# CPT1A, carnitine O-palmitoyltransferase, Sus scrofa

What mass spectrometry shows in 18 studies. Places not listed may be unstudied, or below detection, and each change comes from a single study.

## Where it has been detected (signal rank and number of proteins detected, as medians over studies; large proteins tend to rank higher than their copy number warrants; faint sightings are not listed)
anterior pituitary cells	#280 of 6400 (1 study)
liver	#380 of 5600 (1 study)
bladder urothelium	#270 of 490 (1 study)
kidney	#820 of 3300 (1 study)
endometrium	#1300 of 5100 (1 study)
stomach pylorus	#1100 of 3000 (1 study)
jejunum	#820 of 1300 (1 study)
granulosa cells	#1400 of 3700 (2 studies, 390 to 2400)
stomach fundus	#1100 of 2400 (1 study)
jejunum (Sus scrofa domesticus with Porcine epidemic diarrhea virus)	#840 of 1300 (1 study)
cecum	#1400 of 3500 (1 study)
caudate nucleus	#1800 of 5100 (1 study)
pituitary gland	#2100 of 6400 (1 study)
proximal colon	#1500 of 3500 (1 study)
artery	#1300 of 2100 (1 study)
duodenum	#1700 of 3500 (1 study)
cerebral cortex	#2000 of 4600 (1 study)
lung	#2400 of 6100 (1 study)
pancreatic ductal organoids	#3000 of 8300 (1 study)
pancreas	#2800 of 6500 (2 studies, 790 to 4800)
distal colon	#2200 of 3200 (1 study)
jejunum	#2300 of 3500 (1 study)
lung	#3100 of 4600 (1 study)

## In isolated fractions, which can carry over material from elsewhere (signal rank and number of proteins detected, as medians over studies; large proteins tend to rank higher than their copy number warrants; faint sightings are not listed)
gastric parietal cells, tubulovesicles	#79 of 2400 (1 study)
gastric parietal cells, stimulation-associated vesicles	#160 of 2400 (1 study)